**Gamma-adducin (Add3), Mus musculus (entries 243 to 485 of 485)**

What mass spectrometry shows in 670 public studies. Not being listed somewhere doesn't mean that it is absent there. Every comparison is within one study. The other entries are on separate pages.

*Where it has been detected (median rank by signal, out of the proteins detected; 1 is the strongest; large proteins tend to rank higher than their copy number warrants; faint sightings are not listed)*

- lung fibroblasts [#3100 of 7100 (1 study)]
- kidney medullary cells [#2400 of 4200 (1 study)]
- tenocytes [#3000 of 6200 (1 study)]
- preosteoclasts [#2800 of 5600 (1 study)]
- retinal progenitor cells [#2600 of 4700 (1 study)]
- spinal cord stem cell cultures [#2700 of 4900 (1 study)]
- NCU10K cells [#2300 of 3600 (1 study)]
- GT1-7 cells [#2500 of 4200 (1 study)]
- macrophages [#2900 of 5500 (2 studies, 2000 to 3700)]
- lens [#2200 of 3200 (1 study)]
- N9 microglia [#3100 of 6300 (1 study)]
- CGR8 cells [#3100 of 6000 (1 study)]
- Paneth cells (Mus musculus with Salmonella enterica) [#2700 of 4600 (1 study)]
- LM3 cells [#3000 of 5800 (1 study)]
- B16 cells [#3000 of 5600 (1 study)]
- lymph node T cells [#3300 of 7000 (1 study)]
- gastruloids [#3000 of 5500 (1 study)]
- BV-2 cells [#3400 of 7100 (2 studies)]
- BMA3.1A7 cells [#3000 of 5500 (1 study)]
- small cell lung cancer cells [#3100 of 5700 (1 study)]
- lung adenocarcinoma cells [#3100 of 5500 (1 study)]
- Neuro-2a cells [#3500 of 7200 (2 studies, 2800 to 4200)]
- splenic red pulp macrophages [#3400 of 6400 (1 study)]
- cancer-associated fibroblasts [#3200 of 5500 (1 study)]
- inhibitory forebrain neurons [#2600 of 3800 (1 study)]
- round spermatids [#3400 of 6100 (2 studies, 2900 to 3800)]
- calvarial osteoblasts [#3000 of 4800 (1 study)]
- immortalized bone marrow-derived macrophages [#3200 of 5400 (2 studies, 2900 to 3500)]
- C2C12 cells [#3600 of 6100 (2 studies, 2400 to 4700)]
- pluripotent stem cells [#3900 of 7000 (1 study)]
- hepatocytes [#3900 of 7100 (2 studies, 3500 to 4400)]
- Th17 cells [#3600 of 6000 (1 study)]
- mammary xenograft tumor (Homo sapiens with Mus musculus) [#4300 of 8100 (1 study)]
- J774A.1 cells [#4100 of 5900 (1 study)]
- IMG microglial cells [#4700 of 7700 (2 studies, 4600 to 4900)]

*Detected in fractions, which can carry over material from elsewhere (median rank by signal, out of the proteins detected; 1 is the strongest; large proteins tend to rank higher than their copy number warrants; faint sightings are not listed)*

- spinal cord, insoluble fraction [#340 of 3800 (1 study)]
- hippocampus, FACS-sorted mossy fiber synaptosomes [#320 of 2400 (1 study)]
- striatum, synaptosomes [#600 of 7800 (1 study)]
- cerebellum, synaptic membranes [#380 of 3000 (1 study)]
- cerebral cortex, synaptoneurosomes [#520 of 5500 (2 studies, 510 to 520)]
- brain, synaptosomes [#370 of 1800 (1 study)]
- tail tendon, high salt/SDS extract [#310 of 1100 (1 study)]
- hippocampus, synaptosomes [#660 of 4900 (4 studies, 480 to 930)]
- brain and spinal cord, myelin [#640 of 4400 (1 study)]
- cerebral cortex, synaptosomes [#810 of 6400 (2 studies, 570 to 1100)]
- cerebral cortex, synaptic fraction [#410 of 1700 (1 study)]
- bone marrow neutrophils, neutrophil extracellular traps [#690 of 4600 (1 study)]
- brain, membranes [#640 of 3900 (3 studies, 520 to 810)]
- striatum, synaptic membranes [#560 of 3000 (1 study)]
- brain, synaptoneurosomes [#680 of 4300 (1 study)]
- hippocampus, cytosol [#960 of 7800 (1 study)]
- hippocampus, synaptic membranes [#590 of 2900 (1 study)]
- retina outer nuclear layer, outer nuclear layer [#620 of 3200 (1 study)]
- tail tendon, soluble fraction [#580 of 2600 (1 study)]
- cortical neurons, membranes [#530 of 2100 (1 study)]
- cortical neuron neurites, neurites [#810 of 4500 (1 study)]
- pancreas, soluble fraction [#760 of 4000 (1 study)]
- bone marrow neutrophils, neutrophil extracellular traps (Mus musculus with SFTS virus) [#830 of 4200 (1 study)]
- T-cell blasts, T-cell immunological synaptosomes [#740 of 3300 (1 study)]
- retina, membranes [#840 of 4200 (1 study)]
- prefrontal cortex, synaptic membranes [#730 of 3100 (1 study)]
- brain microvessels, microvascular fragments [#1300 of 9100 (1 study)]
- hippocampus, P2 membrane fraction [#720 of 2900 (1 study)]
- lung, nuclear extract [#1200 of 7400 (1 study)]
- intestinal organoids, mitochondria [#720 of 2700 (1 study)]
- synaptosomes [#760 of 3000 (1 study)]
- bone marrow, cytoplasm [#1200 of 7300 (1 study)]
- inferior colliculus, synaptosome-enriched P2 fraction [#990 of 4700 (1 study)]
- frontal cortex, synaptosomes [#900 of 3000 (1 study)]
- cerebral cortex, cytosol [#1500 of 8200 (1 study)]
- brown adipocytes, mitochondria [#960 of 3200 (1 study)]
- heart, membranes [#1200 of 4900 (1 study)]
- kidney, nuclear extract [#1500 of 7200 (1 study)]
- cortical neuron soma, soma [#1400 of 5800 (1 study)]
- small intestinal epithelial cells, membranes [#1800 of 6400 (1 study)]
- bone marrow, membranes [#2300 of 8500 (1 study)]

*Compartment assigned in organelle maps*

- actin-binding proteins [cortical neurons]
- plasma membrane [liver]

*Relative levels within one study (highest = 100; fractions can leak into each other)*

- glomerular endothelial cells 100, mesangial cells 33, podocytes 25
- brain 100, kidney 69, liver 36
- spleen 100, lung 68, thymus 26
- tendon 100, muscle-tendon junction 30, skeletal muscle 21
- brain 100, kidney 74, liver 34
- brain 100, kidney 78, lung 74, subcutaneous white adipose tissue 55, down to liver 20
- sciatic nerve 100, dorsal spinal cord 61, dorsal root ganglion 55, paw skin 41
- fractions of neural stem cells: nucleus 100, whole 53, cytosol 45
- fractions of 4T1 cells: 2800 g pellet 100, large extracellular vesicles 73, blebbisomes 47, small extracellular vesicles 46, down to motile vesicles 17

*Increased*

- trametinib plus nintedanib (7 days) vs untreated — secreted proteins in concentrated culture supernatant of mouse 9091 pancreatic cancer cells — 2.2-fold (n=3)
- quizartinib (24 h) vs untreated — mouse Ba/F3 cells expressing FLT3-ITD with the insertion in the juxtamembrane domain — 1.6-fold (n=4)
- quizartinib (24 h) vs untreated — mouse Ba/F3 cells expressing FLT3-ITD with the insertion in the tyrosine kinase domain — 1.7-fold (n=4)
- mTOR inhibitor (5 days) vs normal E4.5 — single pre-implantation mouse embryos — 3.2-fold (n=4)
- 12 weeks high-fat diet vs chow diet, in wild type — brown adipose tissue of mice — 1.3-fold (n=4)
- PD184352 (2 uM) vs no inhibitor, both GP33-stimulated for 24 h — CD8 T cells sorted from lymph nodes of P14 TCR-transgenic mice after in vitro peptide stimulation — 1.6-fold (n=3)
- day 3 vs day 0 of reprogramming, CYLD-deficient — mouse embryonic fibroblasts and early iPSC colonies during reprogramming with Yamanaka factors — 2-fold (n=3)
- 96 h vs 0 h — mouse embryonic stem cell-derived gastruloids — 1.6-fold (n=3)
- 120 h vs 0 h — mouse embryonic stem cell-derived gastruloids — 2.1-fold (n=3)
- heterozygous Chchd10 mutant knock-in vs wild type — heart tissue of mice — 1.4-fold (n=4)
- CCDC134 knockout vs control sgRen — Hoxb8-immortalized myeloid progenitors from C57BL/6 mice differentiated into macrophages in culture — 1.6-fold (n=4)
- day 4 neutrophils vs day 0 progenitors, control cells — neutrophils differentiated from mouse Hoxb8 cells for 4 days vs mouse Hoxb8 cell-derived progenitors, before differentiation — 7.4-fold (n=3)
- LPS (6 h) vs untreated — immortalized mouse macrophages (wild type) — 2.2-fold (n=3)
- differentiated enterocyte-like state (Wnt inhibition with IWP-2) vs crypt-like state (Wnt stimulation with CHIR99021) — mini-gut organoids grown from mouse Lgr5+ intestinal stem cells in Matrigel — 1.5-fold (n=3)
- monocytic MDSC vs TAM — purified monocytic myeloid-derived suppressor cells differentiated ex vivo from bone marrow of C57BL/6 mice vs ex vivo differentiated bone marrow-derived myeloid cells of C57BL/6 mice cultured in B16F0-MCSF conditioned medium — 2.2-fold (n=3)
- round spermatids vs late diplotene spermatocytes — sorted male germ cells from mouse testis — 1.6-fold (n=3)
- 4 weeks vs 1 week of age — spleen of C57BL/6J mice — 1.7-fold (n=10)
- smooth muscle-specific LRP1 knockout vs wild type — superior mesenteric artery of 14-week-old mice — 2.2-fold (n=4)
- human aromatase overexpression (AROM+) vs wild type — testis of 11-month-old male mice — 1.7-fold (n=3)
- NHWD870 (4 mg/kg, 3 weeks) vs untreated — testis of six-week-old male C57 mice — 1.3-fold (n=3)

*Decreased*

- LPS + IL-4 stimulation vs naive — primary B cells from mouse lymph nodes, activated in culture — 2.1-fold (n=3)
- LPS and IL-4 (24 h) vs naive — CD19+ B cells sorted from lymph nodes of adult C57BL/6 mice — 2.3-fold (n=3)
- anti-CD40 + IL-4 (40 h) vs naive — B cells purified from lymph nodes of adult C57BL/6 mice — 4.6-fold (n=3)
- anti-IgM (40 h) vs naive — B cells purified from lymph nodes of adult C57BL/6 mice — 2.2-fold (n=3)
- anti-IgM + anti-CD40 (40 h) vs naive — B cells purified from lymph nodes of adult C57BL/6 mice — 3.2-fold (n=3)
- anti-IgM + anti-CD40 + IL-4 (40 h) vs naive — B cells purified from lymph nodes of adult C57BL/6 mice — 3.5-fold (n=3)
- anti-IgM + IL-4 (40 h) vs naive — B cells purified from lymph nodes of adult C57BL/6 mice — 3.3-fold (n=3)
- Zbed6 knockout vs wild type — C2C12 mouse myoblast cells — 1.5-fold
- Igf2 GGCT motif deletion vs wild type — C2C12 mouse myoblast cell lysates — 3.2-fold
- 24 h anti-CD3/CD28 activation vs resting, wild type — naive CD4 T cells sorted from lymph nodes of mice — 3.3-fold (n=3)
- CD3/CD28 activation for 24 h vs non-stimulated, empty vector — primary CD4+ T cells from mice transduced with an empty vector — 2.4-fold (n=4)
- CD3/CD28 activation for 48 h vs non-stimulated, empty vector — primary CD4+ T cells from mice transduced with an empty vector — 4.8-fold (n=4)
- CD3/CD28 stimulation for 48 h vs not stimulated, Foxk1 knockout — CD8+ T cells from wild-type mice — 3.7-fold (n=4)
- insulin glargine vs vehicle, in Atm knockout — cerebellum of adult mice — 2.2-fold (n=3)
- DSS colitis day 38 vs healthy — decellularized extracellular matrix of colon from mice — 2.7-fold (n=5)
- wild-type C. rodentium-attached cells (6 dpi) vs uninfected — EpCAM+ colonic epithelial cells sorted from distal colon of C57BL/6 mice — 1.9-fold (n=3)
- CRM12 C. rodentium-attached cells (6 dpi) vs uninfected — EpCAM+ colonic epithelial cells sorted from distal colon of C57BL/6 mice — 2.3-fold (n=3)
- Clpp knockout vs control, both with non-targeting siRNA — immortalized mouse embryonic fibroblasts — quantified only in control (n=3)
- 24 h of epiblast-like cell induction vs untreated — mouse embryonic stem cells (E14TG2a) differentiated towards epiblast-like cells — 1.7-fold (n=4)
- 48 h of epiblast-like cell induction vs untreated — mouse embryonic stem cells (E14TG2a) differentiated towards epiblast-like cells — 4.4-fold (n=4)
- 72 h of epiblast-like cell induction vs untreated — mouse embryonic stem cells (E14TG2a) differentiated towards epiblast-like cells — 3-fold (n=4)
- serum/LIF steady state vs 2iL ground state — mouse E14Tg2a embryonic stem cells — 3.1-fold (n=3)
- epiblast-like stem cells (72 h) vs 2iL ground state — mouse E14Tg2a embryonic stem cells — 2.2-fold (n=3)
- 2iL to serum/LIF for 1 day vs 2iL — mouse E14Tg2a embryonic stem cells — 1.9-fold (n=3)
- 2iL to serum/LIF for 3 days vs 2iL — mouse E14Tg2a embryonic stem cells — 2.9-fold (n=3); this study has 2 more such comparisons
- epiblast-like cells (48 h differentiation) vs naive embryonic stem cells, both wild type — epiblast-like cells differentiated for 48 h from mouse J1 embryonic stem cells vs naive mouse J1 embryonic stem cells cultured in 2i/LIF — 1.8-fold (n=3)
- cardiac-specific Cox10 knockout vs wild type — heart of young mice — 1.3-fold (n=5)
- Sindbis-eGFP vector (72 h) vs PBS injection — organotypic hippocampal slice cultures from C57BL/6 mouse pups — 1.9-fold (n=6)
- wild-type Citrobacter rodentium infection vs uninfected — intestinal epithelial cells isolated from the colon of mice — 1.5-fold (n=2)
- postnatal day 1 vs embryonic day 15.5, wild type — whole lenses of postnatal day 1 C57BL/6J mice vs whole lenses of embryonic day 15.5 C57BL/6J mice — 1.4-fold (n=3)
- 4 weeks vs 1 week of age — liver of C57BL/6J mice — 1.7-fold (n=10)
- bleomycin (21 days) vs PBS, in wild type — lung of adult C57BL/6J mice — 1.4-fold (n=3)
- Ndufs4 knockout vs non-targeting control — allograft tumors of mouse melanoma cells grown in C57BL/6 mice — 1.6-fold (n=4)
- 24 h activation with anti-CD3/CD28 vs resting, young mice — naive CD4+ T cells purified from spleens of mice — 2.3-fold (n=3)
- E15.5 vs E14 — neocortex lysate of CD-1 mice — 1.9-fold (n=3)
- valinomycin vs vehicle — mouse NIH-3T3 fibroblasts — 2.2-fold (n=3)
- cycloheximide vs control — mouse NIH/3T3 fibroblasts — 2-fold (n=4)
- 24 h 2D culture of primary hepatocytes vs whole liver — primary hepatocytes isolated from liver of adult male C57BL/6NTac mice and 2D-cultured vs liver of adult male C57BL/6NTac mice — 3.2-fold (n=8)
- Mfn2 knockout vs control, at 8 weeks — YFP-high sorted Purkinje neurons of mice — 1.6-fold (n=3)
- LPS vs untreated, in ROSA control knockout cells — RAW264.7-Dox-Cas9 mouse macrophage cells with Cas9 induced by doxycycline — 1.6-fold (n=3)
- early diplotene vs late pachytene spermatocytes — sorted male germ cells from mouse testis — 1.7-fold (n=3)
- activated (CD11a-positive) vs control (CD11a-negative) CD4+ T cells, in wild-type mice — flow-sorted splenic CD4+ T cells from Plasmodium chabaudi-infected mice at day 6 of infection — 2-fold (n=3)
- activated (CD11a-positive) vs control (CD11a-negative) CD4+ T cells, in P2rx7 knockout mice — flow-sorted splenic CD4+ T cells from Plasmodium chabaudi-infected mice at day 6 of infection — 2-fold (n=3)

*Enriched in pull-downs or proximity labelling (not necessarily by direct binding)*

- astrocyte TurboID endfoot pull-down vs tdTomato control pull-down, both PBS-injected — streptavidin pull-downs of biotinylated proteins from isolated cortical blood vessels of adult mice with astrocyte-specific AAV expression — 3.4-fold (n=3)
- astrocyte TurboID endfoot pull-down vs tdTomato control pull-down, both LPS-injected — streptavidin pull-downs of biotinylated proteins from isolated cortical blood vessels of adult mice with astrocyte-specific AAV expression — 4.6-fold (n=3)
- alpha-adducin pull-down vs control IgG — co-immunoprecipitates from cultured mouse hippocampal neurons (DIV 20) — quantified only in adducin bait (n=2)
- HDAC6 pull-down in wild-type vs HDAC6 knockout cells, both treated with cytochalasin D — anti-HDAC6 pull-downs from mouse fibroblast cells — 7.8-fold (n=3)

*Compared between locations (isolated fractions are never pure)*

- MoVes vs small EVs — extracellular vesicles from mouse 4T1 breast cancer cells — 2.4-fold lower (n=3)
- MoVes vs large EVs — extracellular vesicles from mouse 4T1 breast cancer cells — 4.9-fold lower (n=3)
- brain capillary fraction vs whole brain lysate — Mus musculus — 1.6-fold lower (n=4)
- cerebellum vs hippocampus, males — Mus musculus synaptic membranes — 1.5-fold higher (n=4)
- cerebellum vs frontal cortex — Mus musculus — 1.7-fold higher (n=8)
- GFP-positive interneurons vs GFP-negative cells, both from sham mice — Mus musculus — 2.6-fold lower (n=6)
- GFP-positive interneurons vs GFP-negative cells, both sham — Mus musculus — 2.4-fold lower (n=6)
- BFP-positive vs reporter-negative cells — FACS-sorted cells from mouse embryonic stem cell-derived gastruloids — 1.7-fold lower (n=3)
- kidney vs brain — Mus musculus — 1.5-fold lower (n=2)
- kidney vs brain — Mus musculus — 1.4-fold lower (n=2)
- kidney vs liver, ZT4 — Mus musculus nuclear extract — 3.2-fold higher (n=3)
- kidney vs liver, ZT7 — Mus musculus nuclear extract — 5.2-fold higher (n=3)
- kidney vs liver, ZT10 — Mus musculus nuclear extract — 4.8-fold higher (n=3)
- liver vs brain — Mus musculus — 2.8-fold lower (n=2)
- liver vs brain — Mus musculus — 2.9-fold lower (n=2)
- lung vs liver, ZT7 — Mus musculus nuclear extract — 4.4-fold higher (n=3)
- lung vs liver, ZT10 — Mus musculus nuclear extract — 5.4-fold higher (n=3)
- mesangial cells vs endothelial cells — Mus musculus — 3-fold lower (n=5)
- nucleus vs whole cell input — mouse neural stem cells — 1.8-fold higher (n=4)
- nucleus vs cytosol — mouse neural stem cells — 2.1-fold higher (n=4)
- sorted mast cells vs total peritoneal exudate cells — Mus musculus — 2.1-fold lower (n=6)
- pDC vs cDC2 — Mus musculus — 1.7-fold lower (n=4)
- podocytes vs endothelial cells — Mus musculus — 3.7-fold lower (n=5)
- outer nuclear layer vs photoreceptor segments, in control mice — Mus musculus — 3.6-fold higher (n=6)
- right atrium vs right ventricle — heart tissue of mice — 1.7-fold higher (n=3)
- TIS vs parental cell lysate — Mus musculus T-cell blasts — 1.8-fold higher (n=3)
- TIS vs parental cell lysate — Mus musculus T-cell blasts — 2-fold higher (n=3)
- CD8+ vs CD4+ T-cell blast lysate — Mus musculus T-cell blasts — 1.6-fold lower (n=3)
- tendon vs central muscle — soleus muscle of mice, dissected into parts — 4.6-fold higher (n=4)
- tendon vs muscle-tendon junction — soleus muscle of mice, dissected into parts — 3-fold higher (n=4)
- thymus vs spleen — Mus musculus — 4.2-fold lower (n=3)

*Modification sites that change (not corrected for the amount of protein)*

- S402 phosphorylation (Q9QYB5): BCNU and auranofin (2 h) vs untreated, both stimulated with insulin — 3T3-L1 adipocytes differentiated in culture from fibroblasts — 3-fold higher (n=4)
- S402 phosphorylation (Q9QYB5): insulin (100 nM, 10 min) vs no insulin, in control cells — mouse 3T3-L1 adipocytes differentiated in culture — 1.7-fold higher (n=6)
- S402 phosphorylation (Q9QYB5): insulin (100 nM, 10 min) vs no insulin, in MPQ-treated cells — mouse 3T3-L1 adipocytes differentiated in culture — 1.9-fold higher (n=4)
- S402 phosphorylation (Q9QYB5): 4OHT induction of cRAF-ErT2 (2 h) vs non-induced, both with DMSO — Erk1-knockout, Erk2-null mouse embryonic stem cells expressing analogue-sensitive Erk2 Q103A and inducible cRAF-ErT2 — 2.5-fold higher (n=3)
- S402 phosphorylation (Q9QYB5): 1-NM-PP1 vs DMSO pretreatment, both with 4OHT induction — Erk1-knockout, Erk2-null mouse embryonic stem cells expressing analogue-sensitive Erk2 Q103A and inducible cRAF-ErT2 — 2-fold lower (n=3)
- S42 phosphorylation (Q9QYB5): BCNU and auranofin (2 h) vs untreated, both stimulated with insulin — 3T3-L1 adipocytes differentiated in culture from fibroblasts — 1.6-fold higher (n=4)
- S42 phosphorylation (Q9QYB5): dexamethasone vs untreated, both insulin-stimulated — mouse 3T3-L1 adipocytes differentiated in culture — 2.3-fold lower (n=4)
- S42 phosphorylation (Q9QYB5): dexamethasone vs untreated, both unstimulated — mouse 3T3-L1 adipocytes differentiated in culture — 3.4-fold lower (n=4)
- S42 phosphorylation (Q9QYB5): EPO vs untreated, wild-type JAK2 — mouse Ba/F3 pro-B cells expressing JAK2 — 1.7-fold higher (n=4)
- S42 phosphorylation (Q9QYB5): 450 mOsm/l medium vs 350 mOsm/l control, both at 37 °C — quiescent primary lung fibroblasts from mice, grown to confluence in culture — 1.6-fold lower (n=2)
- S42 phosphorylation (Q9QYB5): day 3 vs day 1 after plating, Erk1 R84H — mouse NIH3T3 cell clones stably expressing human Erk1 — 2.5-fold lower (n=3)
- S423 phosphorylation (Q9QYB5): insulin stimulation vs no insulin, both untreated — 3T3-L1 adipocytes differentiated in culture from fibroblasts — 2.5-fold higher (n=4)
- S423 phosphorylation (Q9QYB5): insulin (100 nM, 10 min) vs no insulin, in control cells — mouse 3T3-L1 adipocytes differentiated in culture — 8.2-fold higher (n=6)
- S423 phosphorylation (Q9QYB5): insulin (100 nM, 10 min) vs no insulin, in dexamethasone-treated cells — mouse 3T3-L1 adipocytes differentiated in culture — 5.1-fold higher (n=4)
- S423 phosphorylation (Q9QYB5): insulin (100 nM, 10 min) vs no insulin, in TNF-treated cells — mouse 3T3-L1 adipocytes differentiated in culture — 4.5-fold higher (n=4)
- S423 phosphorylation (Q9QYB5): insulin (100 nM, 10 min) vs no insulin, in MPQ-treated cells — mouse 3T3-L1 adipocytes differentiated in culture — 11-fold higher (n=4); this study has 3 more such comparisons
- S423 phosphorylation (Q9QYB5): HBSS starvation (1 h) vs fed DMEM, in ULK1-re-expressing cells — ULK1/ULK2 double knockout mouse embryonic fibroblasts — 2.1-fold lower (n=5)
- S423 phosphorylation (Q9QYB5): 4OHT induction of cRAF-ErT2 (2 h) vs non-induced, both with DMSO — Erk1-knockout, Erk2-null mouse embryonic stem cells expressing analogue-sensitive Erk2 Q103A and inducible cRAF-ErT2 — 2-fold higher (n=3)
- S442 phosphorylation (Q9QYB5): etoposide (0.5 µM, 4 h) vs untreated — mouse embryonic stem cells grown in SILAC medium — 4.1-fold lower (n=2)
- S461 phosphorylation (Q9QYB5): dexamethasone vs untreated, both insulin-stimulated — mouse 3T3-L1 adipocytes differentiated in culture — 6.2-fold lower (n=4)
- S479 phosphorylation (Q9QYB5): pilocarpine-induced status epilepticus vs mock treatment, both 4 h after, diazepam given to both — hippocampus of adult male C57BL/6N mice — 1.7-fold lower (n=4)
- S583 phosphorylation (Q9QYB5): ruxolitinib and EPO vs EPO alone, wild-type JAK2 — mouse Ba/F3 pro-B cells expressing JAK2 — 1.7-fold higher (n=4)
- S585 phosphorylation (Q9QYB5): quizartinib (24 h) vs untreated — mouse Ba/F3 cells expressing FLT3-ITD with the insertion in the juxtamembrane domain — 4-fold higher (n=4)
- S6 phosphorylation (Q9QYB5): EPO vs untreated, wild-type JAK2 — mouse Ba/F3 pro-B cells expressing JAK2 — 11-fold higher (n=4)
- S6 phosphorylation (Q9QYB5): ruxolitinib and EPO vs EPO alone, wild-type JAK2 — mouse Ba/F3 pro-B cells expressing JAK2 — 7.7-fold lower (n=4)
- S6 phosphorylation (Q9QYB5): quizartinib (24 h) vs untreated — mouse Ba/F3 cells expressing FLT3-ITD with the insertion in the juxtamembrane domain — 1.9-fold lower (n=4)
- S618 phosphorylation (Q9QYB5): human ULK1 re-expression vs vector control, both starved in HBSS — ULK1/ULK2 double knockout mouse embryonic fibroblasts — 5.6-fold higher (n=5)
- S64 phosphorylation (Q9QYB5): day 3 vs day 1 after plating, wild-type Erk1 — mouse NIH3T3 cell clones stably expressing human Erk1 — 3.2-fold lower (n=3)
- S664 phosphorylation (Q9QYB5): Ybx1 shRNA knockdown vs non-targeting shRNA — mouse Ba/F3 pro-B cells expressing JAK2 V617F — 1.5-fold higher (n=4)
- S673 phosphorylation (Q9QYB5): insulin stimulation vs no insulin, both untreated — 3T3-L1 adipocytes differentiated in culture from fibroblasts — 2.3-fold lower (n=4)
- S673 phosphorylation (Q9QYB5): LY2090314 (100 nM, 20 min) vs DMSO — mouse 3T3-L1 adipocytes differentiated in culture — 6.6-fold lower (n=4)
- S673 phosphorylation (Q9QYB5): insulin (100 nM, 10 min) vs no insulin, in control cells — mouse 3T3-L1 adipocytes differentiated in culture — 2.6-fold lower (n=6)
- S673 phosphorylation (Q9QYB5): dexamethasone vs untreated, both unstimulated — mouse 3T3-L1 adipocytes differentiated in culture — 2.8-fold lower (n=4)
- S673 phosphorylation (Q9QYB5): ruxolitinib and EPO vs EPO alone, wild-type JAK2 — mouse Ba/F3 pro-B cells expressing JAK2 — 1.8-fold lower (n=4)
- S673 phosphorylation (Q9QYB5): Ybx1 shRNA knockdown vs non-targeting shRNA — mouse Ba/F3 pro-B cells expressing JAK2 V617F — 1.8-fold higher (n=4)
- S677 phosphorylation (Q9QYB5): dexamethasone vs untreated, both insulin-stimulated — mouse 3T3-L1 adipocytes differentiated in culture — 2-fold lower (n=4)
- S677 phosphorylation (Q9QYB5): HBSS starvation (1 h) vs fed DMEM, in ULK1-re-expressing cells — ULK1/ULK2 double knockout mouse embryonic fibroblasts — 1.6-fold lower (n=5)
- S677 phosphorylation (Q9QYB5): 72 h of epiblast-like cell induction vs untreated — mouse embryonic stem cells (E14TG2a) differentiated towards epiblast-like cells — 4.8-fold lower (n=4)
- S677 phosphorylation (Q9QYB5): 450 mOsm/l medium vs 350 mOsm/l control, both at 37 °C — quiescent primary lung fibroblasts from mice, grown to confluence in culture — 1.7-fold lower (n=2)
- S679 phosphorylation (Q9QYB5): dexamethasone vs untreated, both insulin-stimulated — mouse 3T3-L1 adipocytes differentiated in culture — 2.4-fold lower (n=4)
- S681 phosphorylation (Q9QYB5): dexamethasone vs untreated, both insulin-stimulated — mouse 3T3-L1 adipocytes differentiated in culture — 2.4-fold lower (n=4)
- S681 phosphorylation (Q9QYB5): dexamethasone vs untreated, both unstimulated — mouse 3T3-L1 adipocytes differentiated in culture — 2.6-fold lower (n=4)
- S681 phosphorylation (Q9QYB5): EPO vs untreated, wild-type JAK2 — mouse Ba/F3 pro-B cells expressing JAK2 — 1.8-fold higher (n=4)
- S681 phosphorylation (Q9QYB5): 30 min of epiblast-like cell induction vs untreated — mouse embryonic stem cells (E14TG2a) differentiated towards epiblast-like cells — 2.3-fold lower (n=4)
- S681 phosphorylation (Q9QYB5): 72 h of epiblast-like cell induction vs untreated — mouse embryonic stem cells (E14TG2a) differentiated towards epiblast-like cells — 5.9-fold lower (n=4)
- S681 phosphorylation (Q9QYB5): 32 °C vs 37 °C, both in 350 mOsm/l medium — quiescent primary lung fibroblasts from mice, grown to confluence in culture — 1.3-fold lower (n=2)
- S683 phosphorylation (Q9QYB5): pilocarpine-induced status epilepticus vs mock treatment, both 4 h after, diazepam given to both — hippocampus of adult male C57BL/6N mice — 1.6-fold lower (n=4)
- T11 phosphorylation (Q9QYB5): insulin (100 nM, 10 min) vs no insulin, in control cells — mouse 3T3-L1 adipocytes differentiated in culture — 2.8-fold higher (n=6)
- T11 phosphorylation (Q9QYB5): insulin (100 nM, 10 min) vs no insulin, in antimycin A-treated cells — mouse 3T3-L1 adipocytes differentiated in culture — 9-fold higher (n=4)
- T11 phosphorylation (Q9QYB5): chronic insulin vs untreated, both insulin-stimulated — mouse 3T3-L1 adipocytes differentiated in culture — 10-fold lower (n=4)
- T12 phosphorylation (Q9QYB5): BCNU and auranofin (2 h) vs untreated, both stimulated with insulin — 3T3-L1 adipocytes differentiated in culture from fibroblasts — 3.1-fold higher (n=4)
- T12 phosphorylation (Q9QYB5): insulin stimulation vs no insulin, both untreated — 3T3-L1 adipocytes differentiated in culture from fibroblasts — quantified only in control insulin (n=4)
- T12 phosphorylation (Q9QYB5): insulin (100 nM, 10 min) vs no insulin, in control cells — mouse 3T3-L1 adipocytes differentiated in culture — 9.8-fold higher (n=6)
- T12 phosphorylation (Q9QYB5): insulin (100 nM, 10 min) vs no insulin, in MPQ-treated cells — mouse 3T3-L1 adipocytes differentiated in culture — 7.3-fold higher (n=4)
- T12 phosphorylation (Q9QYB5): ruxolitinib and EPO vs EPO alone, wild-type JAK2 — mouse Ba/F3 pro-B cells expressing JAK2 — 2.2-fold lower (n=4)
- T12 phosphorylation (Q9QYB5): HBSS starvation (1 h) vs fed DMEM, in ULK1-re-expressing cells — ULK1/ULK2 double knockout mouse embryonic fibroblasts — 1.6-fold lower (n=5)
- T409 phosphorylation (Q9QYB5): chronic insulin vs untreated, both insulin-stimulated — mouse 3T3-L1 adipocytes differentiated in culture — 3.4-fold lower (n=4)
- T668 phosphorylation (Q9QYB5): 32 °C vs 37 °C, both in 350 mOsm/l medium — quiescent primary lung fibroblasts from mice, grown to confluence in culture — 1.4-fold lower (n=2)